Mus musculus ETS-related transcription factor Elf-1 (Elf1)

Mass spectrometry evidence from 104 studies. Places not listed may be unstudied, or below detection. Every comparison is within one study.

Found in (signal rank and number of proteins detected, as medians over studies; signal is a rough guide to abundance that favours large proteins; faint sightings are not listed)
- B cells | rank 1500 of 6000 (3 studies, 1200 to 4700)
- preMegE bone marrow progenitors | rank 1300 of 4200 (1 study)
- thymus | rank 1800 of 7800 (3 studies, 1500 to 3200)
- T cells | rank 1600 of 6100 (3 studies, 1500 to 1600)
- hematopoietic progenitor cells | rank 1700 of 6600 (1 study)
- bone marrow pro/pre-B cells | rank 1400 of 4200 (1 study)
- activated B cells | rank 1900 of 7800 (2 studies, 1700 to 2100)
- marginal zone B cells | rank 1500 of 4900 (1 study)
- splenic marginal zone B cells | rank 1500 of 4900 (1 study)
- pre-B cells | rank 1200 of 3000 (2 studies, 850 to 1600)
- mast cells | rank 1900 of 6600 (1 study)
- BMA3.1A7 cells | rank 1800 of 5500 (1 study)
- Hoxb8-FL cells | rank 1300 of 2600 (1 study)
- spleen B cells | rank 1900 of 5900 (2 studies, 1500 to 2400)
- leukemia stem cells | rank 1900 of 6100 (2 studies, 1900 to 2000)
- Th2 cells | rank 2200 of 7200 (2 studies, 2000 to 2500)
- intestinal crypts | rank 1700 of 3800 (2 studies, 1600 to 1900)
- naive CD8+ T cells | rank 2000 of 4700 (2 studies, 1600 to 2300)
- glomerulus | rank 2400 of 6300 (1 study)
- CD4+ T cells | rank 2600 of 7100 (7 studies, 1500 to 3000)
- CD8+ T cells | rank 2500 of 6700 (12 studies, middle half 1800 to 3000)
- naive CD4+ T cells | rank 1900 of 3800 (2 studies, 1800 to 2100)
- preCFU-E bone marrow progenitors | rank 2100 of 4400 (1 study)
- lineage-negative bone marrow cells | rank 2000 of 4000 (1 study)
- AML cells | rank 2400 of 5600 (1 study)
- natural killer cells | rank 2200 of 4600 (1 study)
- cytotoxic T cells | rank 2700 of 6600 (5 studies, 2000 to 3300)
- immortalized bone marrow-derived macrophages | rank 2300 of 4900 (2 studies, 2100 to 2600)
- RAW264.7 cells | rank 2700 of 6200 (1 study)
- blood progenitor cells | rank 3100 of 8300 (1 study)
- microglia | rank 2800 of 6700 (4 studies, 2300 to 5000)
- activated splenocytes | rank 2500 of 5000 (1 study)
- γδT17 cells | rank 2800 of 6100 (1 study)
- spleen T cells | rank 2100 of 3300 (1 study)
- liver endothelial cells | rank 2500 of 4100 (1 study)
- colon | rank 3700 of 8800 (1 study)
- bone marrow monocytes | rank 2600 of 4100 (1 study)
- spleen | rank 3600 of 7800 (8 studies, middle half 2300 to 4300)
- J774A.1 cells | rank 3200 of 5900 (1 study)
- Ba/F3 cells | rank 3200 of 5700 (1 study)
- peritoneal exudate cells | rank 2900 of 4700 (1 study)
- intestinal epithelial cells | rank 3700 of 7300 (1 study)
- liver sinusoidal endothelial cells | rank 3600 of 6500 (1 study)
- bone marrow-derived macrophages | rank 3700 of 7100 (4 studies, 3100 to 4300)
- lymph node T cells | rank 3800 of 7000 (1 study)
- IMG microglial cells | rank 4000 of 7700 (2 studies, 3600 to 4400)
- peritoneal macrophages | rank 4000 of 6800 (1 study)
- liver | rank 4000 of 6500 (2 studies, 3800 to 4300)
- colon epithelium (Mus musculus with Citrobacter rodentium) | rank 4100 of 6300 (1 study)
- BV-2 cells | rank 4400 of 7100 (2 studies, 3200 to 5600)
- embryonic fibroblasts | rank 4700 of 7700 (3 studies, 4300 to 5200)
- MutuDC cells | rank 4400 of 6400 (1 study)
- lung | rank 4900 of 7900 (5 studies, 2800 to 5200)
- cultured microglia | rank 4600 of 7000 (1 study)
- kidney glomerulus | rank 5300 of 8800 (1 study)
- gonadal white adipocytes | rank 5100 of 7600 (1 study)
- glomeruli | rank 6500 of 9700 (1 study)

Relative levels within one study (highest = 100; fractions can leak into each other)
- thymus 100, spleen 44
- microglia 100, cultured microglia 20, BV-2 cells 7

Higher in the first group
- immortalized mouse macrophages (wild type) | LPS (6 h) vs untreated | 7.2-fold (n=3)
- immortalized mouse macrophages with CRISPR MARCKS knockout | LPS (6 h) vs untreated, in MARCKS knockout cells | 5.4-fold (n=3)
- immortalized mouse macrophages with CRISPR MARCKS knockout | LPS (24 h) vs untreated, in MARCKS knockout cells | 6.2-fold (n=3)
- intestinal epithelial cells isolated from the colon of mice | wild-type Citrobacter rodentium infection vs uninfected | 1.4-fold (n=2)
- mouse embryonic fibroblast (MEF) cells | osmotic stress (sucrose 450 mosm/L, 24 h) vs control medium, both mock transfected | quantified only in mock osmotic (n=5)
- pancreas of mice | cerulein-induced acute pancreatitis vs sham | 1.6-fold (n=6)
- spleen of C57BL/6J mice | 4 weeks vs 1 week of age | 1.7-fold (n=10)

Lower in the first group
- primary B cells from mouse lymph nodes | activated vs naive | 2.4-fold (n=3)
- CD19+ B cells sorted from lymph nodes of adult C57BL/6 mice | LPS and IL-4 (24 h) vs naive | 1.6-fold (n=3)
- membrane fraction of bone marrow cells from INR leukemic mice cultured ex vivo | methyl beta-cyclodextrin (6 h) vs vehicle | 1.8-fold (n=3)
- cytoplasmic fraction of bone marrow cells from INR leukemic mice co-cultured with bone marrow endothelial cells | Compound 27 Elovl1 inhibitor (5 days) vs vehicle | 1.6-fold (n=3)
- membrane fraction of bone marrow cells from INR leukemic mice co-cultured with bone marrow endothelial cells | Compound 27 Elovl1 inhibitor (7 days) vs vehicle | 2.4-fold (n=3)
- primary CD4+ T cells from mice transduced with an empty vector | CD3/CD28 activation for 24 h vs non-stimulated, empty vector | 1.9-fold (n=4)
- primary CD4+ T cells from mice transduced with an empty vector | CD3/CD28 activation for 48 h vs non-stimulated, empty vector | 2.1-fold (n=4)
- mouse CD8 T cells activated and expanded in culture for 8 days | Dot1l knockout vs wild type | 1.7-fold (n=4)
- mouse CD8 T cells activated and expanded in culture for 8 days | SGC-0946 vs DMSO | 1.6-fold (n=4)
- CD8+ T cells from wild-type mice | CD3/CD28 stimulation for 48 h vs not stimulated, Foxk1 knockout | 2.3-fold (n=4)
- EpCAM+ colonic epithelial cells sorted from distal colon of C57BL/6 mice | wild-type C. rodentium-attached cells (6 dpi) vs uninfected | 1.4-fold (n=3)
- EpCAM+ colonic epithelial cells sorted from distal colon of C57BL/6 mice | CRM12 C. rodentium-attached cells (6 dpi) vs uninfected | 1.5-fold (n=3)
- kidney of C57BL/6J mice | 4 weeks vs 1 week of age | 3.5-fold (n=10)
- leukemia stem cell-enriched GFP+Kit+ bone marrow cells from mice transplanted with LSK cells transduced with an oncogene | AML1-ETO-driven vs MLL-AF9-driven leukemia | 1.9-fold (n=4)
- Lin-negative leukemia stem cells sorted from spleens of leukemic mice | Slc6a6 (TauT) knockout vs wild type | 2.1-fold (n=5)

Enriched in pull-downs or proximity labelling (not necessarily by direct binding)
- DNA pull-downs from nuclear extracts of mouse 38B9 pre-B lymphoma cells | wild-type Emu enhancer bait vs Emu enhancer with reversed CORE sequence bait | 2.6-fold (n=6)
- anti-HA pull-downs from mouse B3 pre-B cells | HA-IKZF1 wild-type pull-down vs control cells pull-down | 11-fold (n=3)

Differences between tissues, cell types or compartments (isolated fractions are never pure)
- Mus musculus | preCFU-E vs preMegE, both wild type | 2.5-fold lower (n=3)
- Mus musculus | thymus vs spleen | 1.9-fold higher (n=3)

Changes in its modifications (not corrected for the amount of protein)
- S334 phosphorylation (Q60775): mouse NMuMG mammary epithelial cells stably expressing the indicated construct | Fgfr2 lacking exon 18 overexpression vs GFP | 2-fold lower (n=4)